## Isocitrate dehydrogenase [NAD] subunit alpha, mitochondrial (Idh3a), Mus musculus (entries 1 to 282 of 564)

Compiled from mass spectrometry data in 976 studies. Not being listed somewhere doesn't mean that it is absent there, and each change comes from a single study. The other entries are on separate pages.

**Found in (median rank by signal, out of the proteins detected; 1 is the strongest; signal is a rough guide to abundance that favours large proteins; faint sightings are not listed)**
* brown adipose tissue  #35 of 3800 (12 studies, middle half 21 to 46)
* midbrain  #45 of 5100 (1 study)
* kidney tubules  #51 of 6100 (2 studies, 37 to 65)
* adipose tissue  #56 of 6500 (1 study)
* right ventricle  #58 of 4800 (4 studies, 44 to 67)
* cultured hippocampal neurons  #57 of 4400 (1 study)
* hepatoma cells  #90 of 8600 (1 study)
* cardiomyocytes  #42 of 1600 (4 studies, 16 to 70)
* left ventricle  #72 of 4600 (7 studies, 47 to 200)
* type II pneumocytes  #43 of 1600 (1 study)
* rectus femoris muscle  #57 of 2700 (1 study)
* heart  #63 of 3300 (40 studies, middle half 54 to 85)
* Purkinje cells  #58 of 2600 (1 study)
* heart infarct border zone  #62 of 2900 (1 study)
* olfactory bulb  #73 of 3600 (3 studies, 38 to 120)
* prefrontal cortex  #95 of 5600 (4 studies, 36 to 110)
* hypothalamus  #82 of 3900 (9 studies, middle half 68 to 150)
* heart left ventricle  #67 of 2500 (8 studies, middle half 58 to 82)
* hippocampal CA pyramidal cell layer  #83 of 3800 (1 study)
* striatum  #95 of 4700 (11 studies, middle half 74 to 160)
* intestinal epithelial cells  #120 of 7300 (1 study)
* extensor digitorum longus muscle  #82 of 3400 (2 studies, 56 to 110)
* hippocampus  #92 of 4100 (49 studies, middle half 74 to 110)
* muscle-tendon junction  #85 of 3400 (1 study)
* diaphragm  #120 of 6100 (1 study)
* thalamus  #110 of 5200 (2 studies, 76 to 140)
* ventral tegmental area  #86 of 3200 (1 study)
* late 1-cell embryo  #110 of 5200 (2 studies, 99 to 120)
* brain  #100 of 4300 (47 studies, middle half 76 to 150)
* late 2-cell embryo  #110 of 5200 (2 studies, 100 to 120)
* Y1 cells  #92 of 3400 (1 study)
* cerebral cortex  #110 of 4400 (16 studies, middle half 76 to 150)
* gonadal white adipocytes  #140 of 7600 (1 study)
* nucleus accumbens  #68 of 1700 (4 studies, 53 to 120)
* skeletal muscle  #92 of 3000 (18 studies, middle half 81 to 120)
* primary neurons  #120 of 5000 (2 studies, 88 to 150)
* muscle  #99 of 3500 (3 studies, 81 to 100)
* right atrium  #120 of 5500 (2 studies, 75 to 170)
* left atrium  #120 of 5300 (2 studies, 76 to 170)
* gastric epithelial cells  #110 of 4400 (1 study)
* cortex  #87 of 2500 (5 studies, 78 to 470)
* colon epithelium (Mus musculus with Citrobacter rodentium)  #140 of 6300 (1 study)
* spinal cord  #100 of 3300 (6 studies, 63 to 230)
* quadriceps muscle  #100 of 3100 (3 studies, 98 to 150)
* gastrocnemius muscle  #86 of 2300 (8 studies, middle half 78 to 89)
* subcutaneous white adipose tissue  #140 of 6100 (3 studies, 93 to 280)
* tibialis anterior muscle  #82 of 1900 (4 studies, 41 to 94)
* colon epithelial cells  #130 of 4700 (5 studies, 48 to 380)
* corpus callosum  #140 of 5100 (2 studies, 100 to 180)
* frontal cortex  #130 of 4200 (3 studies, 79 to 160)
* MIN6 cells  #150 of 5600 (2 studies, 100 to 200)
* soleus muscle  #110 of 2700 (9 studies, middle half 76 to 130)
* medial forebrain bundle  #78 of 1500 (1 study)
* cerebellum  #120 of 3500 (12 studies, middle half 94 to 170)
* dentate gyrus granule cell layer  #130 of 3700 (1 study)
* caudate putamen  #79 of 1500 (1 study)
* cone photoreceptors  #70 of 1100 (1 study)
* ventral mesencephalon  #81 of 1500 (1 study)
* gonadal adipose tissue  #170 of 6400 (1 study)
* triceps brachii muscle  #96 of 2000 (1 study)
* hippocampal neurons  #190 of 7300 (2 studies, 97 to 290)
* dentate gyrus  #150 of 3800 (2 studies, 130 to 160)
* mixed forebrain culture  #140 of 3300 (1 study)
* sperm  #160 of 4200 (3 studies, 67 to 360)
* submandibular gland  #150 of 3900 (1 study)
* cortico-hippocampal neurons  #150 of 3800 (1 study)
* neural retina  #200 of 6200 (2 studies, 180 to 220)
* kidney  #180 of 4600 (28 studies, middle half 130 to 240)
* motor cortex  #120 of 2100 (1 study)
* subcutaneous adipose tissue  #210 of 6200 (2 studies, 210 to 220)
* dorsal root ganglion  #250 of 7900 (3 studies, 190 to 250)
* brain endothelial cells  #160 of 3100 (7 studies, 63 to 500)
* forebrain  #190 of 4700 (2 studies, 90 to 300)
* large intestine  #240 of 7300 (1 study)
* blastocyst  #180 of 4200 (5 studies, 120 to 250)
* cardiac outflow tract  #230 of 6200 (1 study)
* kidney medullary cells  #190 of 4200 (1 study)
* MII oocytes  #180 of 3800 (4 studies, 87 to 260)
* distal colon  #230 of 6000 (1 study)
* J774A.1 cells  #230 of 5900 (1 study)
* stomach  #270 of 7700 (3 studies, 180 to 600)
* cortical cultures (Mus musculus with Human alphaherpesvirus 1)  #200 of 4100 (1 study)
* colon enterocytes  #120 of 1500 (1 study)
* spinal cord neural stem cells  #240 of 5400 (1 study)
* NSC-34 cells  #260 of 6300 (1 study)
* glomeruli  #320 of 9700 (1 study)
* retina  #180 of 3000 (16 studies, middle half 150 to 240)
* pancreatic islets  #250 of 5500 (7 studies, 170 to 420)
* epididymal white adipose tissue  #230 of 4800 (5 studies, 140 to 320)
* cortical cultures  #220 of 4200 (1 study)
* medial prefrontal cortex  #170 of 2400 (1 study)
* intestine  #260 of 6000 (4 studies, 180 to 960)
* neuroblastoma tumor  #310 of 8200 (2 studies, 250 to 380)
* cortical neurons  #240 of 4900 (9 studies, middle half 180 to 310)
* small intestine epithelium  #230 of 4200 (2 studies, 150 to 310)
* brainstem  #200 of 3300 (1 study)
* Neuro-2a cells  #260 of 5200 (4 studies, 93 to 320)
* LM3 cells  #270 of 5800 (1 study)
* kidney (Mus musculus with Mouse kidney parvovirus)  #160 of 2100 (1 study)
* EpH4 cells  #150 of 1800 (1 study)
* lung tumor  #260 of 5000 (2 studies, 250 to 270)
* sciatic nerve  #300 of 6400 (5 studies, 190 to 720)
* morula  #180 of 2400 (4 studies, 130 to 220)
* alveolar type 2 cells  #230 of 3700 (1 study)
* astrocytes  #310 of 6800 (2 studies, 130 to 490)
* oocytes  #170 of 2000 (9 studies, middle half 120 to 260)
* RAW264.7 cells (Mus musculus with Streptococcus suis)  #200 of 2800 (1 study)
* flexor digitorum brevis muscle  #150 of 1700 (1 study)
* middle cerebral artery  #120 of 1100 (1 study)
* hippocampal slice culture  #160 of 1800 (1 study)
* N9 microglia  #300 of 6300 (1 study)
* forebrain excitatory neurons  #260 of 4700 (1 study)
* intestinal organoids  #260 of 4600 (3 studies, 250 to 480)
* full-grown oocytes  #220 of 3200 (2 studies)
* proximal colon  #300 of 5900 (1 study)
* E0771 cells  #300 of 6000 (1 study)
* cerebral microvessels  #190 of 2300 (1 study)
* B16-F10 cells  #340 of 7400 (1 study)
* jejunum  #270 of 4500 (4 studies, 210 to 2200)
* visceral adipose tissue  #320 of 6300 (2 studies, 260 to 380)
* renal proximal tubule cells  #180 of 2000 (1 study)
* lymph node fibroblastic reticular cells  #210 of 2800 (1 study)
* pancreatic beta cells  #220 of 2700 (2 studies, 56 to 380)
* cortical astrocytes  #260 of 3900 (2 studies, 210 to 310)
* kidney glomerulus  #390 of 8800 (1 study)
* colon  #240 of 3300 (12 studies, middle half 180 to 330)
* thoracic aorta  #280 of 4400 (2 studies, 120 to 430)
* primary myoblasts  #300 of 5000 (2 studies, 120 to 480)
* GT1-7 cells  #260 of 3700 (1 study)
* hematopoietic progenitor cells  #350 of 6600 (1 study)
* pelvis  #340 of 6100 (1 study)
* 8-cell embryo  #190 of 1900 (4 studies, 120 to 190)
* cecum  #280 of 4200 (1 study)
* circle of Willis  #280 of 4000 (1 study)
* osteoclasts  #260 of 3400 (1 study)
* 4-cell embryo  #180 of 1700 (4 studies, 120 to 220)
* cortical neurons (Mus musculus with West Nile virus)  #310 of 4800 (1 study)
* suprachiasmatic nucleus  #170 of 1500 (1 study)
* spinal cord stem cell cultures  #310 of 4900 (1 study)
* germinal vesicle oocytes  #280 of 3800 (2 studies, 210 to 340)
* lung adenocarcinoma cells  #340 of 5500 (1 study)
* 2-cell embryo  #200 of 1800 (2 studies)
* 1-cell embryo  #210 of 2000 (2 studies, 190 to 220)
* hematopoietic stem cells  #180 of 1500 (3 studies, 160 to 740)
* skeletal muscle fibers  #190 of 1700 (2 studies, 66 to 310)
* thymus  #420 of 7800 (3 studies, 220 to 430)
* C2C12 cells  #370 of 6100 (2 studies, 280 to 460)
* MH22a cells  #380 of 6300 (1 study)
* Ba/F3 cells  #330 of 4900 (3 studies, 230 to 420)
* microglia  #360 of 5600 (10 studies, middle half 230 to 590)
* glomerulus  #310 of 4200 (5 studies, 140 to 690)
* oocytes and preimplantation embryos  #240 of 2600 (1 study)
* aorta  #250 of 2800 (6 studies, 130 to 500)
* Hoxb8-FL cells  #240 of 2600 (1 study)
* BV-2 cells  #370 of 6000 (5 studies, 250 to 470)
* BMA3.1A7 cells  #360 of 5500 (1 study)
* colon (Mus musculus with Citrobacter rodentium)  #330 of 4700 (1 study)
* reprogrammed hepatocytes  #300 of 3800 (1 study)
* bEnd.3 cells  #360 of 5300 (2 studies, 340 to 380)
* forearm bone  #390 of 6400 (1 study)
* metaphase II oocytes  #200 of 1600 (1 study)
* blood progenitor cells  #460 of 8300 (1 study)
* RAW264.7 cells  #310 of 3800 (6 studies, 270 to 890)
* colon absorptive progenitor cells  #200 of 1600 (1 study)
* cancer-associated fibroblasts  #380 of 5500 (1 study)
* NCU10K cells  #310 of 3600 (1 study)
* small cell lung cancer cells  #390 of 5700 (1 study)
* CLU177 cells  #340 of 4100 (1 study)
* muscle stem cells  #400 of 5900 (2 studies, 300 to 510)
* kidney cortex  #220 of 1700 (2 studies, 190 to 250)
* small mesenteric artery  #180 of 1100 (1 study)
* cortical GFP-negative cells  #340 of 3900 (2 studies, 320 to 360)
* embryonic cerebral cortex  #430 of 6200 (2 studies, 410 to 450)
* IMG microglial cells  #480 of 7700 (2 studies, 440 to 520)
* embryonic heart ventricle  #120 of 500 (1 study)
* bone marrow-derived dendritic cells (Mus musculus with Murine coronavirus)  #280 of 2600 (1 study)
* embryo  #420 of 5400 (2 studies, 200 to 650)
* embryonic fibroblasts  #400 of 4800 (26 studies, middle half 350 to 520)
* T cells  #410 of 5100 (4 studies, 200 to 740)
* paw skin  #480 of 6900 (2 studies, 370 to 600)
* lung  #420 of 5000 (22 studies, middle half 300 to 620)
* fibroblasts  #470 of 6400 (2 studies, 430 to 510)
* colon crypt stem cells  #240 of 1600 (1 study)
* Hoxb8 progenitor cells  #410 of 4800 (1 study)
* pancreatic epithelial cells  #440 of 5400 (1 study)
* tendon  #330 of 3000 (2 studies, 180 to 480)
* CD4+ T cells  #470 of 6100 (9 studies, middle half 390 to 570)
* mini-oocytes  #470 of 6000 (1 study)
* CD8+ T cells  #490 of 6500 (15 studies, middle half 400 to 590)
* back skin  #370 of 3600 (1 study)
* sublingual gland  #390 of 3900 (1 study)
* bone marrow-derived dendritic cells  #340 of 2900 (2 studies, 240 to 440)
* CGR8 cells  #490 of 6000 (1 study)
* hepatocytes  #400 of 3900 (5 studies, 290 to 550)
* Th17 cells  #430 of 4600 (2 studies, 420 to 440)
* gastruloids  #460 of 5000 (1 study)
* testis  #460 of 5200 (9 studies, middle half 430 to 580)
* immortalized macrophages  #380 of 3400 (2 studies, 300 to 460)
* liver-recruited macrophages  #440 of 4600 (1 study)
* liver sinusoidal endothelial cells  #520 of 6500 (1 study)
* PMJ2-R cells  #120 of 370 (1 study)
* spleen T cells  #380 of 3300 (1 study)
* cochlea  #240 of 1300 (1 study)
* KP-1 cells  #400 of 3600 (1 study)
* bone marrow inflammatory monocytes  #540 of 6700 (1 study)
* activated T cells  #320 of 2300 (1 study)
* leukemia stem cells  #520 of 6100 (2 studies, 410 to 640)
* calvaria  #460 of 4600 (1 study)
* spermatocytes  #560 of 7000 (1 study)
* naive CD4+ T cells  #400 of 3500 (4 studies, 180 to 790)
* blood basophils  #420 of 3700 (1 study)
* Hepa 1-6 cells  #530 of 6100 (2 studies, 510 to 560)
* pancreatic cancer cells  #580 of 7100 (1 study)
* splenic red pulp macrophages  #550 of 6400 (1 study)
* Th2 cells  #580 of 7200 (2 studies, 580 to 590)
* TtT/GF cells  #310 of 2000 (1 study)
* spleen B cells  #540 of 5900 (2 studies, 510 to 560)
* B16 cells  #520 of 5600 (1 study)
* mIMCD-3 cells  #500 of 5100 (2 studies, 420 to 580)
* Paneth cells (Mus musculus with Salmonella enterica)  #480 of 4600 (1 study)
* primary hepatocytes  #500 of 4900 (2 studies, 320 to 680)
* ovary  #590 of 6900 (2 studies, 450 to 730)
* macrophages  #530 of 5500 (2 studies, 360 to 690)
* immortalized bone marrow-derived macrophages  #480 of 4400 (5 studies, 250 to 580)
* AML cells  #540 of 5600 (1 study)
* Paneth cells  #490 of 4600 (1 study)
* spleen  #580 of 6300 (12 studies, middle half 460 to 680)
* activated B cells  #640 of 7800 (2 studies, 640 to 650)
* C2C12 myotubes  #450 of 3700 (4 studies, 67 to 630)
* marginal zone B cells  #520 of 4900 (1 study)
* splenic marginal zone B cells  #520 of 4900 (1 study)
* B cells  #580 of 6000 (3 studies, 290 to 660)
* inhibitory forebrain neurons  #460 of 3800 (1 study)
* AML12 cells  #480 of 4100 (3 studies, 420 to 510)
* somites  #650 of 7500 (1 study)
* anterior presomitic mesoderm  #660 of 7500 (1 study)
* lymph node T cells  #640 of 7000 (1 study)
* cytotoxic T cells  #620 of 6600 (5 studies, 500 to 770)
* naive CD8+ T cells  #530 of 4700 (2 studies, 480 to 580)
* colon secretory progenitor cells  #260 of 1100 (1 study)
* embryonic stem cells  #540 of 4900 (26 studies, middle half 470 to 750)
* colonic mucus  #300 of 1500 (1 study)
* fetal liver HSPCs  #480 of 3800 (1 study)
* Pfa1 cells  #500 of 4100 (1 study)
* neural stem cells  #470 of 3600 (4 studies, 200 to 790)
* posterior presomitic mesoderm  #680 of 7400 (1 study)
* muscle satellite cells  #420 of 2700 (1 study)
* lineage-negative bone marrow cells  #510 of 4000 (1 study)
* mesangial cells  #490 of 3500 (1 study)
* pre-B cells  #460 of 3000 (2 studies, 450 to 470)
* iKras PDAC cells  #600 of 5100 (1 study)
* cortical thymic epithelial cells  #460 of 2900 (1 study)
* podocytes  #630 of 5500 (2 studies, 500 to 750)
* bone marrow  #440 of 2600 (5 studies, 180 to 760)
* femur  #520 of 3700 (2 studies, 400 to 650)
* peritoneal macrophages  #720 of 6800 (1 study)
* activated splenocytes  #630 of 5000 (1 study)
* glomerular endothelial cells  #560 of 4000 (1 study)
* aortic root  #450 of 2400 (1 study)
* bone marrow pro/pre-B cells  #580 of 4200 (1 study)
* Hoxb8-derived neutrophils  #570 of 3900 (1 study)
* pluripotent stem cells  #760 of 7000 (1 study)
* abscess interface (Mus musculus with Staphylococcus aureus)  #430 of 2200 (1 study)
* lung fibroblasts  #790 of 7100 (1 study)
* round spermatids  #740 of 6100 (2 studies, 690 to 780)
* peritoneal mast cells  #650 of 4700 (1 study)
* intestinal dendritic cells  #230 of 580 (1 study)
* ileum (Mus musculus with Schistosoma mansoni)  #310 of 1100 (1 study)
* preosteoclasts  #720 of 5600 (1 study)
* pancreas  #670 of 4800 (4 studies, 500 to 960)
* peritoneal exudate cells  #660 of 4700 (1 study)
* cardiac endothelial cells  #450 of 2100 (1 study)
* NIH-3T3 cells  #640 of 4300 (9 studies, middle half 480 to 820)
* bone marrow-derived macrophages  #580 of 3600 (13 studies, middle half 560 to 750)
* rod photoreceptors  #320 of 1100 (1 study)
* CT26 cells  #450 of 2100 (1 study)
* feces (microbial community with Mus musculus)  #170 of 310 (1 study)
* induced regulatory T cells  #600 of 3800 (1 study)
* small intestine  #760 of 6000 (2 studies, 530 to 1000)
* superior mesenteric artery  #500 of 2400 (1 study)
* granulosa cells  #570 of 3200 (1 study)
* MutuDC cells  #810 of 6400 (1 study)